Small ribosomal subunit protein uS5 (rps2) in Danio rerio

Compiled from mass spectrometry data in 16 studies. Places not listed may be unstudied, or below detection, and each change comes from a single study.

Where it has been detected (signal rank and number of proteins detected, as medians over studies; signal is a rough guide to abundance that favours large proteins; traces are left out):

- PAC2 cells [no. 86 of 6400 (1 study)]
- larva [no. 48 of 1300 (1 study)]
- larval trunk [no. 180 of 5700 (1 study)]
- liver [no. 140 of 3000 (2 studies, 140 to 150)]
- embryo [no. 110 of 1500 (3 studies, 83 to 140)]
- endothelial cells [no. 160 of 2000 (1 study)]
- testis [no. 140 of 1100 (1 study)]
- gut [no. 110 of 480 (1 study)]
- eye [no. 340 of 2700 (1 study)]
- ventricle [no. 490 of 5000 (1 study)]
- atrium [no. 510 of 5300 (1 study)]
- sperm [no. 540 of 4700 (1 study)]
- heart [no. 480 of 1200 (1 study)]
- gastrointestinal tract [no. 580 of 1700 (1 study)]

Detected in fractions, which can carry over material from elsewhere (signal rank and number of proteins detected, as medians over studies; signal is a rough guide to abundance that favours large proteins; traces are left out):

- lens, cortex [no. 340 of 1600 (1 study)]

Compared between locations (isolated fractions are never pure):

- lens nucleus vs lens cortex — lens of adult wild-type AB zebrafish — 1.9-fold lower (n=3)